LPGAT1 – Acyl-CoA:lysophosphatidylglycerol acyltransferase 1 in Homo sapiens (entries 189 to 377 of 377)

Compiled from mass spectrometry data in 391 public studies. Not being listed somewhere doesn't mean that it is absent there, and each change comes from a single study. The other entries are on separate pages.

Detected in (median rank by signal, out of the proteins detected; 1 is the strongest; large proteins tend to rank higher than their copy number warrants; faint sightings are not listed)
- renal proximal tubular epithelial cells — #4500 of 7500 (1 study)
- renal proximal tubular epithelial cells (Homo sapiens with BK polyomavirus) — #4500 of 7500 (1 study)
- U2OS cells — #4800 of 8300 (4 studies, 4400 to 6400)
- mammary xenograft tumor (Homo sapiens with Mus musculus) — #4700 of 8100 (1 study)
- LS180 cells — #5500 of 11000 (1 study)
- mesangial cells — #4400 of 6800 (1 study)
- urothelial cells — #4600 of 7500 (1 study)
- HMC3 cells — #4800 of 8100 (2 studies, 4300 to 5300)
- RKO cells — #4500 of 7300 (1 study)
- fibroblasts (Homo sapiens with Murine respirovirus) — #4600 of 7300 (1 study)
- synovial fibroblasts — #4100 of 6000 (1 study)
- HUVEC — #4600 of 7500 (4 studies, 3200 to 5200)
- kidney endothelial cells — #4900 of 8500 (1 study)
- aortic endothelial cells — #4900 of 8600 (1 study)
- Mast97 cells — #5000 of 8700 (1 study)
- left ventricle — #4400 of 6700 (2 studies, 4100 to 4700)
- IMR-90 cells — #4600 of 7500 (1 study)
- skin tumor — #4300 of 6500 (1 study)
- exocrine pancreas — #4400 of 6700 (1 study)
- VL-17A cells — #4200 of 6100 (1 study)
- Merkel cell carcinoma xenograft tumor (Homo sapiens with Mus musculus) — #5600 of 11000 (1 study)
- kidney tubular epithelial cells — #5200 of 9200 (1 study)
- MelJuSo cells — #4400 of 6700 (1 study)
- HCT116 cells — #5100 of 8700 (5 studies, 3000 to 6100)
- urothelial cells (Homo sapiens with BK polyomavirus) — #4700 of 7500 (1 study)
- TT cells — #4900 of 8100 (1 study)
- iPSC-derived midbrain dopaminergic neurons — #4500 of 6800 (2 studies, 4000 to 5000)
- cardiac endothelial cells — #5000 of 8400 (1 study)
- endothelial colony forming cells — #5000 of 8300 (1 study)
- brain endothelial cells — #5100 of 8500 (1 study)
- fibroblasts — #4700 of 7300 (1 study)
- enteroids — #4400 of 6300 (1 study)
- umbilical vein endothelial cells — #4500 of 6500 (1 study)
- GAMG cells — #4500 of 6600 (1 study)
- induced neurons — #4900 of 7600 (3 studies, 3800 to 5000)
- HAP1 cells — #4700 of 7100 (3 studies, 3900 to 5600)
- U937 cells — #4800 of 7300 (1 study)
- NCI-H929 cells — #5200 of 8500 (1 study)
- BT-549 cells — #4700 of 7000 (1 study)
- DLD-1 cells — #5500 of 9300 (2 studies, 5000 to 5900)
- gastric cancer cell lines — #5000 of 7500 (1 study)
- MIA PaCa-2 cells — #5000 of 7800 (2 studies, 4100 to 6000)
- glioma stem cells — #5300 of 8500 (2 studies, 4700 to 5900)
- Flp-In T-REx 293 cells — #5200 of 8300 (1 study)
- SaOS-2 cells — #4800 of 7000 (1 study)
- iPSC-derived neuronal cells — #5000 of 7600 (1 study)
- HT-1080 cells — #5300 of 8500 (2 studies, 5000 to 5700)
- osteoblasts — #4900 of 7100 (1 study)
- hippocampal graft (Homo sapiens with Mus musculus) — #5100 of 7600 (1 study)
- lentoid bodies — #5500 of 8700 (1 study)
- RC-K8 cells — #5200 of 7800 (1 study)
- T-ALL cells — #5100 of 7500 (1 study)
- 1321N1 cells — #6200 of 11000 (1 study)
- cholangiocytes — #5200 of 7500 (1 study)
- SNU-C5 cells — #5300 of 8000 (1 study)
- SNU-C5 cells (Homo sapiens with Escherichia coli) — #5800 of 9100 (1 study)
- SW1463 cells — #5700 of 8600 (1 study)
- cultured cancer cells — #5600 of 8300 (1 study)
- ovarian tumor — #5800 of 8900 (1 study)
- Jurkat cells — #5700 of 8300 (2 studies, 5100 to 6300)
- trophectoderm-like cells — #5900 of 8600 (1 study)
- head and neck squamous cell carcinoma tumor — #6200 of 9200 (1 study)
- PSN1 cells — #6200 of 8900 (1 study)

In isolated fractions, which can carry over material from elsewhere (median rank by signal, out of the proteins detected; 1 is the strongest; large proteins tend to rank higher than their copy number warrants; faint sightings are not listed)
- retinal pigment epithelium, mitochondria-enriched fraction — #400 of 4100 (1 study)
- ARH-77 cells, cell surface — #650 of 2500 (1 study)
- neuroblastoma xenograft, plasma membrane — #980 of 4500 (1 study)
- SHEP21N cells, membranes — #910 of 3200 (1 study)
- NB-EBC1 cells, plasma membrane — #1300 of 5000 (1 study)
- glioblastoma cells, mitochondria-associated membranes — #1800 of 7500 (1 study)
- A549 cells, early endosomes (Homo sapiens with Influenza A virus) — #1800 of 7400 (1 study)

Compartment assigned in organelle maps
- endoplasmic reticulum — Flp-In 293 cells, U2OS cells, liver, HEK293 cells, SGBS adipocytes, THP-1 cells, iNeurons, CFBE41o- cells, A549 cells

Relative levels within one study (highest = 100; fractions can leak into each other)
- biliary tract cancer cell lines 100, upper aerodigestive tract cancer cell lines 36, liver cancer cell lines 35, central nervous system cancer cell lines 35, down to haematopoietic and lymphoid cancer cell lines 16
- MDA-MB-157 cells 100, CAL-51 cells 85, HCC1143 cells 80, HCC38 cells 70, down to MCF7 cells 46
- HCC2157 cells 100, MDA-MB-468 cells 87, HCC1937 cells 71, SUM185PE cells 68, down to BT-549 cells 57
- hepatocytes 100, Kupffer cells 20, hepatic stellate cells 18, liver sinusoidal endothelial cells 4
- COG-LL-356h cells 100, MHH-CALL-3 cells 80, TALL-104 cells 79, CCRF-SB cells 78, down to DND-41 cells 27
- COR-L24 cells 100, TT cells 47, SU.86.86 cells 21, KYSE-270 cells 7
- Caco-2 cells membranes 100, SK-BR-3 cells membranes 26, PNT2 cells membranes 20
- iPSC-derived endothelial cells 100, HUVEC 54, induced pluripotent stem cells 14
- CAL-33 cells 100, SK-N-AS cells 73, HEK293T cells 45, Jurkat cells 26
- adipocytes 100, white adipose tissue 35, stromal vascular fraction 30
- PLC/PRF/5 cells 100, HuH-1 cells 21, Hep3B cells 20, SNU-182 cells 11, down to PH5CH hepatocytes 5
- AsPC-1 cells 100, Panc 10.05 cells 7, SW1990 cells 5, PANC-1 cells 5, down to HPAC cells 2
- PLC/PRF/5 cells 100, HuH-1 cells 22, Hep3B cells 20, SNU-182 cells 11, down to PH5CH-LTm cells 2
- fractions of HEK293T cells: SEC61b-positive ER membrane vesicles 100, microsomes 22, whole 9

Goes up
- human 22Rv1 prostate cancer cells | PeS-9 (4 µM, 48 h) vs DMSO vehicle | quantified only in PeS-9 48 h (n=3)
- human 22Rv1 prostate cancer cells vs human RWPE-1 benign prostate epithelial cells | 22Rv1 prostate cancer cells vs benign RWPE-1 cells, both in MEM | 3.4-fold (n=3)
- migrasomes purified from human 786-O renal carcinoma cells | ITM2B knockdown vs control | 1.6-fold (n=3)
- human A549 cells | PR8 virus with NS1 F103/M106 infection vs mock | 1.6-fold (n=6)
- human A549 lung adenocarcinoma cells pre-treated with interferon alpha | RTCB knockout vs non-targeting control, both pre-treated with interferon alpha | 2-fold (n=4)
- human A673 Ewing sarcoma cells with doxycycline-inducible EWSR1-FLI1 shRNA | doxycycline-induced EWSR1-FLI1 knockdown vs untreated | 1.6-fold (n=3)
- human ASC/TERT1 adipose-derived mesenchymal stem cells carrying an empty vector | osteogenic induction for 14 days vs growth medium (day 0), mock control cells | 4.4-fold (n=3)
- extracellular vesicles isolated from the interstitium of human colon tissue | colon tumour vs non-tumour mucosa | 2.1-fold (n=10)
- colon tissue from colorectal cancer patients | colorectal cancer tumor vs adjacent normal tissue | 1.5-fold (n=45)
- 10-week cortical organoids differentiated from human induced pluripotent stem cells vs human induced pluripotent stem cells (UCLiOO017-A-1 line) | cortical organoids (IDMA medium) vs undifferentiated iPSCs | quantified only in IDMA organoid (n=3)
- 10-week cortical organoids differentiated from human induced pluripotent stem cells vs human induced pluripotent stem cells (UCLiOO017-A-1 line) | cortical organoids (BrainPhys medium) vs undifferentiated iPSCs | quantified only in BrainPhys organoid (n=3)
- embryoid bodies differentiated from human HS980 embryonic stem cells vs human HS980 embryonic stem cells | embryoid body differentiation vs undifferentiated stem cells | 1.4-fold (n=3)
- microdissected parenchymal regions of pancreas from pancreatic ductal adenocarcinoma patients | neoplastic parenchyma vs histologically healthy acinar parenchyma | 1.7-fold (n=9)
- human HCC827 lung adenocarcinoma cells | gefitinib-resistant HCC827/GR vs parental HCC827 | 2.1-fold (n=3)
- human HMC3 microglial cells | narciclasine (24 h) vs DMSO | 1.5-fold (n=3)
- polysomes isolated from human Huh7 cells | poliovirus (4 h) vs mock | 2.9-fold (n=3)
- induced hepatocytes differentiated from human iPSCs in culture vs human induced pluripotent stem cells | induced hepatocytes vs iPSCs, both control | 8.9-fold (n=5)
- human hiPSC-derived Ngn2-induced neurons vs human hiPSCs | Ngn2-induced neurons (18 days) vs hiPSCs | 23-fold (n=2)
- H9 human embryonic stem cells differentiating into induced neurons by NGN2 induction | day 1 vs day 0 of neuronal differentiation | 2-fold (n=2)
- H9 human embryonic stem cells differentiating into induced neurons by NGN2 induction | day 2 vs day 0 of neuronal differentiation | 2.9-fold (n=2)
- H9 human embryonic stem cells differentiating into induced neurons by NGN2 induction | day 4 vs day 0 of neuronal differentiation | 2.6-fold (n=2)
- H9 human embryonic stem cells differentiating into induced neurons by NGN2 induction | day 6 vs day 0 of neuronal differentiation | 3.2-fold (n=2); this study has 3 more such comparisons
- human H9 embryonic stem cell-derived induced neurons at day 20 of differentiation | ATG12 knockout vs wild type | 1.3-fold (n=4)
- human iPSC-derived cells carrying doxycycline-inducible NGN2, cultured feeder-free | day 7 of neuronal induction vs undifferentiated iPSCs | 18-fold (n=3)
- human iPSC-derived cells carrying doxycycline-inducible NGN2, cultured feeder-free | day 14 of neuronal induction vs undifferentiated iPSCs | 18-fold (n=3)
- human iPSC-derived endothelial cells vs human induced pluripotent stem cells | iPSC-derived endothelial cells (day 21) vs undifferentiated iPSCs | 7.2-fold (n=3)
- human induced pluripotent stem cells differentiated into keratinocytes in culture | day 17 of differentiation vs day 0 | 2.9-fold (n=5)
- human KOLF2.1J iPSCs differentiated into neurons in culture | day 3 of neuronal differentiation vs undifferentiated iPSCs | 2.2-fold (n=5)
- human KOLF2.1J iPSCs differentiated into neurons in culture | day 7 of neuronal differentiation vs undifferentiated iPSCs | 2.6-fold (n=5)
- human KOLF2.1J iPSCs differentiated into neurons in culture | day 14 of neuronal differentiation vs undifferentiated iPSCs | 1.8-fold (n=5)
- human KOLF2.1J iPSCs differentiated into neurons in culture | day 21 of neuronal differentiation vs undifferentiated iPSCs | 2-fold (n=5)
- human KOLF2.1J iPSCs differentiated into neurons in culture | day 28 of neuronal differentiation vs undifferentiated iPSCs | 1.8-fold (n=5)
- human NGN3-inducible iPSC-derived neurons (NGN3m line) differentiated in culture | day 5 vs day 0 of doxycycline-induced NGN3 differentiation | quantified only in Day 5 (n=3)
- human Ff-I01 iPSCs differentiated into hepatocyte-like cells in 2D culture | day 7 of differentiation vs day 0 iPSCs | 3-fold (n=3)
- human Ff-I01 iPSCs differentiated into hepatocyte-like cells in 2D culture | day 9 of differentiation vs day 0 iPSCs | 3.4-fold (n=3)
- human Ff-I01 iPSCs differentiated into hepatocyte-like cells in 2D culture | day 11 of differentiation vs day 0 iPSCs | 5.2-fold (n=3)
- human Ff-I01 iPSCs differentiated into hepatocyte-like cells in 2D culture | day 13 of differentiation vs day 0 iPSCs | 9.1-fold (n=3); this study has 2 more such comparisons
- human jejunal enteroids derived from adult stem cells | apical-out suspension culture vs Matrigel culture, both in differentiation medium for 6 days | 2.5-fold (n=4)
- liver tissue from patients with hepatocellular carcinoma | hepatocellular carcinoma tumor vs adjacent non-tumor tissue | 1.6-fold (n=124)
- fresh-frozen tumour tissue from patients with liver or bile duct cancers | hepatocellular carcinoma vs intrahepatic cholangiocarcinoma on normal liver | 2.2-fold (n=6)
- human LNCaP cells grown in charcoal-stripped serum medium | 10 nM R1881 vs ethanol vehicle | 1.5-fold (n=3)
- human LNCaP cells | compound T (48 h) vs DMSO | 1.5-fold (n=3)
- human LUHMES cells differentiated towards neurons in culture | day 15 of differentiation vs day 0, wild type | 3.7-fold (n=3)
- membrane proteins from human lung adenocarcinoma cell lines | CL1-5 cell line vs CL1-0 cell line | 2.4-fold (n=3)
- human MCF10A cells | TGF-β1 (10 days) vs untreated | 1.4-fold (n=2)
- human MCF7 breast cancer cells | STARD7 shRNA knockdown vs control shRNA | 1.7-fold (n=3)
- human MCF7 breast cancer cells | tamoxifen-resistant (TAMR) vs parental, both serum-starved and unstimulated | 1.5-fold (n=3)
- human MDA-MB-231 breast cancer cells | palbociclib (7 days) vs DMSO, in serum-containing medium | 1.4-fold (n=2)
- human MDA-MB-231 breast cancer cells | palbociclib (7 days) vs DMSO, serum-free medium for the last 24 h | 1.3-fold (n=3)
- human PANC-1 pancreatic cancer cells | PRLX-93936 (500 nM, 10 h) vs DMSO | 1.5-fold (n=3)
- human PaTu-8902 pancreatic cancer cells | 500 nM brequinar (7 days) vs DMSO | 1.3-fold (n=3)
- human PaTu-8902 pancreatic cancer cells | 5 uM brequinar (7 days) vs DMSO | 1.3-fold (n=3)
- human PaTu-8988T pancreatic cancer cells | 5 uM brequinar (24 h) vs DMSO | 1.4-fold (n=3)
- human SH-SY5Y neuroblastoma cells | differentiated vs undifferentiated, wild type | 2-fold (n=3)
- human SH-SY5Y neuroblastoma cells | differentiation for 10 days vs undifferentiated, wild type | 2.1-fold (n=3)
- human SU-DHL-6 diffuse large B cell lymphoma cells | EZH2 inhibitor vs DMSO | 6.3-fold (n=4)
- human SU-DHL-6 diffuse large B cell lymphoma cells | DOT1L inhibitor plus EZH2 inhibitor vs DMSO | 1.9-fold (n=4)
- human SW1222 colorectal cancer cells | hypoxia vs normoxia, both at pH 6.4 | 1.8-fold (n=3)
- human SW1222 colorectal cancer cells | acidic pH 6.4 vs pH 7.4, both in hypoxia | 1.7-fold (n=3)
- PMA-differentiated human THP-1 macrophages vs human THP-1 cells | PMA-differentiated M0 macrophages vs undifferentiated THP-1 monocytes | 2.9-fold (n=3)
- human U937 promonocytic cells | DON vs untreated | 1.3-fold (n=3)
- human U937 promonocytic cells | DON plus prostratin vs untreated | 1.4-fold (n=3)
- human UM-Chor1 chordoma cells expressing Cas9 | TBXT-inhibiting DARPin D4 vs control DARPin E3_5, both with non-targeting sgRNA | 1.6-fold (n=3)

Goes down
- primary B cells isolated from human peripheral blood and cultured | EBV infection (4 days) vs uninfected | 1.6-fold (n=3)
- primary B cells isolated from human peripheral blood and cultured | EBV infection (7 days) vs uninfected | 1.3-fold (n=3)
- human C3A hepatocellular carcinoma cells | 3D culture vs 2D culture | 2.6-fold (n=3)
- patient-derived GNS166 glioma stem cells cultured as adherent neural stem cell cultures | 5 µM FRB44 vs untreated | 1.6-fold (n=4)
- human HAP1 cells | IFNα2a vs untreated, in USP18 knockout | quantified only in KO (n=3)
- human Hep3B hepatoma cells with endogenous PNPLA3 (HiBiT-tagged) | PNPLA3-I148M vs wild-type PNPLA3, both treated with oleic acid for 16 h | 1.5-fold (n=8)
- human iPSC-derived NGN2-induced glial-free excitatory neurons (igNeurons) differentiated from iPSCs | day 15 vs day 9 of differentiation | 2.2-fold (n=3)
- human induced pluripotent stem cells 201B7 vs human dermal fibroblasts HDF1388 in culture | iPSC 201B7 vs parental dermal fibroblasts | 4.5-fold (n=3)
- human iPSC-derived cardiomyocytes | day 60 vs day 5 of maturation, cTnC D65A mutant | quantified only in D65A day 5 (n=3)
- primary human myotubes differentiated in culture from skeletal muscle myoblasts in serum-free medium | day 10 vs day 1 of differentiation, without IGF1 | 1.6-fold (n=4)
- primary human myotubes differentiated in culture from skeletal muscle myoblasts in serum-free medium | day 10 vs day 1 of differentiation, with IGF1 | 1.5-fold (n=4)
- human ReNcell neural stem cells differentiated into neurons | day 3 vs day 0 of neuronal induction, 3D culture | 1.4-fold (n=2)
- human ReNcell neural stem cells differentiated into neurons | day 8 vs day 0 of neuronal induction, 3D culture | 1.6-fold (n=2)
- human ReNcell neural stem cells differentiated into neurons | day 18 vs day 0 of neuronal induction, 3D culture | 1.6-fold (n=2)
- human induced pluripotent stem cell-derived retinal pigment epithelium monolayers | 12 h after enzymatic dissociation vs undissociated monolayer | 1.4-fold (n=3)
- human induced pluripotent stem cell-derived retinal pigment epithelium monolayers | 48 h after enzymatic dissociation vs undissociated monolayer | 1.9-fold (n=3)

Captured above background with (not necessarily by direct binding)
- anti-HA pull-downs from human A549 cells constitutively expressing HA-tagged proteins | HA-ATL3 pull-down vs HA tag alone, mock-infected | quantified only in ATL3 mock (n=4)
- anti-HA pull-downs from human A549 cells expressing HA-tagged viral proteins | HA-SARS-CoV-2 ORF3 pull-down vs control pull-down | 3.5-fold (n=4)
- anti-HA pull-downs from human A549 cells expressing HA-tagged viral proteins | HA-SARS-CoV-2 NSP6 pull-down vs control pull-down | 2.8-fold (n=4)
- anti-His pull-downs from human A549 lung carcinoma cells transfected with GFP-His-tagged constructs | NCAP-GFP-His pull-down vs GFP-His alone, both after 100 µM arsenite for 1 h | 2.9-fold (n=3)
- anti-HA pull-downs of ER-enriched post-mitochondrial fractions from human A549 cells | calnexin-HA pull-down vs untagged-cell pull-down, mock-infected | 11-fold (n=6)
- anti-V5 pull-downs from human A549 cells expressing doxycycline-induced V5-tagged proteins | V5-FFAR2 pull-down vs V5-EGFP pull-down, both after IFNα | quantified only in FFAR2 IFN (n=3)
- neutravidin pull-downs of clicked probe-labeled proteins from human epithelial cancer cells | x-alk-TA probe with UV vs without UV | quantified only in x-alk-TA UV (n=4)
- BioID streptavidin pull-downs of BirA*-ARGLU1 from human Flp-In T-REx 293 cells vs streptavidin pull-downs of BirA* control from human Flp-In T-REx 293 cells | BirA*-ARGLU1 pull-down vs BirA* alone, both vehicle-treated | quantified only in ARGLU1 vehicle (n=2)
- BioID streptavidin pull-downs of BirA*-GR from human Flp-In T-REx 293 cells vs streptavidin pull-downs of BirA* control from human Flp-In T-REx 293 cells | BirA*-GR pull-down vs BirA* alone, both with dexamethasone | quantified only in GR Dex (n=2)
- anti-ALFA pull-downs from human HEK293T CNX knockout cells | ALFA-calnexin pull-down vs empty vector pull-down | quantified only in ALFA-CNX (n=3)
- human HEK293T cells expressing EMC3-mScarlet epitope-tag constructs | ER-tag anti-HA IP vs control-tag IP | quantified only in ER IP (n=3)
- anti-FLAG pull-downs from human Huh7 cells expressing FLAG-tagged dengue virus envelope protein | wild-type envelope pull-down vs control pull-down | 7.5-fold (n=3)
- BioID proximity-labelled proteins from human T-REx HEK293 cells | NS4A BioID vs negative control | 10-fold (n=4)
- BioID proximity-labelled proteins from human T-REx HEK293 cells | NS4B BioID vs negative control | 3.6-fold (n=4)

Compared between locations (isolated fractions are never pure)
- Homo sapiens A549 cells | late vs early endosomes, infected without amphotericin B | 1.5-fold lower (n=3)
- Homo sapiens | primary adipocytes vs stromal vascular fraction | 3.2-fold higher (n=7)
- Homo sapiens CD4+ T cells | membrane/organelle fraction vs cytosol, resting cells | 5.4-fold higher (n=3)
- cortical brain tissue of healthy adult humans | isolated cerebral vessels vs bulk cortical tissue | 4.2-fold higher (n=4)
- Homo sapiens | hepatic stellate cells vs hepatocytes | 5.2-fold lower (n=3)
- Homo sapiens | HUVECs vs iPSCs | 3.5-fold higher (n=3)
- Homo sapiens | liver sinusoidal endothelial cells vs hepatocytes | 28-fold lower (n=3)
- Homo sapiens | low-density vs normal-density neutrophils, both after surgery | 3.5-fold lower (n=4)
- Homo sapiens | hSYN1::dTomato+ neurons vs SOX2::EGFP+ progenitors at day 60 | 1.3-fold higher (n=3)
- Homo sapiens | hSYN1::dTomato+ neurons vs SOX2::EGFP+ progenitors at day 90 | 1.3-fold higher (n=3)
- Homo sapiens | hSYN1::dTomato+ neurons vs SOX2::EGFP+ progenitors at day 120 | 1.4-fold higher (n=3)